Title: Macrofage activating glycoprotein (PLEOSDRAFT_1062047) in Pleurotus ostreatus

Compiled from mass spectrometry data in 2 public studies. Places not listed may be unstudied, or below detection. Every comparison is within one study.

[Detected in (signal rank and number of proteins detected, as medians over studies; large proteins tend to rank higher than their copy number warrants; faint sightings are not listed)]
cultured cells	rank 390 of 3500 (2 studies, 270 to 510)

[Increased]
xylose only vs glucose only as carbon source, in Pleurotus ostreatus mycelium grown in submerged culture: 4.8x (n=2)
70% glucose/30% xylose vs glucose only as carbon source, in Pleurotus ostreatus mycelium grown in submerged culture: 1.8x (n=2)
30% glucose/70% xylose vs glucose only as carbon source, in Pleurotus ostreatus mycelium grown in submerged culture: 2.4x (n=2)